# TG 14:0_36:0

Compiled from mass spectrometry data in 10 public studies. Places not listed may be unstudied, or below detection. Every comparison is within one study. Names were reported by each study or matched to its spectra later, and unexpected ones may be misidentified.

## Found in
* blood plasma (Homo sapiens) — 3 studies
* blood serum (Homo sapiens) — 1 study
* umbilical cord blood plasma (Homo sapiens) — 1 study
* MCF-7 cells (Homo sapiens) — 1 study
* T-47D cells (Homo sapiens) — 1 study
* A549 cells (Homo sapiens) — 1 study
* bone marrow-derived macrophages (Mus musculus) — 1 study
* liver (Mus musculus) — 1 study
* white adipose tissue (Myotis lucifugus) — 1 study

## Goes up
* bone marrow-derived macrophages from male C57BL/6J mice | acetylated LDL preload vs untreated | 7.1× (n=4)
* bone marrow-derived macrophages from male C57BL/6J mice | TLR2 ligand (48 h) vs untreated | 2.9× (n=4)
* bone marrow-derived macrophages from male C57BL/6J mice | TLR3 ligand (48 h) vs untreated | 25× (n=4)
* bone marrow-derived macrophages from male C57BL/6J mice | TLR4 ligand (48 h) vs untreated | 46× (n=4); this study has 5 more such comparisons
* bone marrow-derived macrophages differentiated in culture from C57BL/6J mice | TLR3 ligand (24 h) vs untreated | 2.2× (n=4)
* bone marrow-derived macrophages differentiated in culture from C57BL/6J mice | TLR4 ligand (24 h) vs untreated | 3.2× (n=4)
* bone marrow-derived macrophages differentiated in culture from C57BL/6J mice | TLR9 ligand (24 h) vs untreated | 1.5× (n=4)
* bone marrow-derived macrophages differentiated in culture from C57BL/6J mice | TLR2 ligand (48 h) vs untreated | 4.3× (n=4); this study has 4 more such comparisons
* bone marrow-derived macrophages from C57BL/6J mice | TLR2 ligand (48 h) vs untreated | 3.4× (n=4)
* bone marrow-derived macrophages from C57BL/6J mice | TLR3 ligand (48 h) vs untreated | 26× (n=4)
* bone marrow-derived macrophages from C57BL/6J mice | TLR4 ligand (48 h) vs untreated | 26× (n=4)
* bone marrow-derived macrophages from C57BL/6J mice | TLR7 ligand (48 h) vs untreated | 15× (n=4); this study has 2 more such comparisons
* bone marrow-derived macrophages from C57BL/6J mice, wild-type | interferon-beta vs untreated | 2.3× (n=4)
* bone marrow-derived macrophages from C57BL/6J mice, wild-type | interferon-gamma vs untreated | 1.6× (n=4)
* bone marrow-derived macrophages from C57BL/6J mice, wild-type | TLR3 ligand vs untreated | 12× (n=4)
* bone marrow-derived macrophages from C57BL/6J mice, wild-type | TLR4 ligand vs untreated | 12× (n=4); this study has 4 more such comparisons
* liver of adult male mice | chronic 10% CCl4 vs olive oil control | 1.8× (n=6)
* human MCF-7 breast cancer cells | giredestrant (1 nM, 7 days) vs DMSO | 1.7× (n=4)
* human MCF-7 breast cancer cells | palbociclib (200 nM, 7 days) vs DMSO | 1.5× (n=4)
* human MCF-7 breast cancer cells | giredestrant plus palbociclib (7 days) vs DMSO | 3.9× (n=4)

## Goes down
* human A549 lung cancer cells with doxycycline-inducible NRF2 shRNA and rescue construct | doxycycline vs no doxycycline, luciferase construct | 1.9× (n=4)
* human T-47D breast cancer cells | giredestrant (1 nM, 7 days) vs DMSO | 1.8× (n=4)
* human T-47D breast cancer cells | palbociclib (200 nM, 7 days) vs DMSO | 1.5× (n=4)
* human T-47D breast cancer cells | giredestrant plus palbociclib (7 days) vs DMSO | 2.2× (n=4)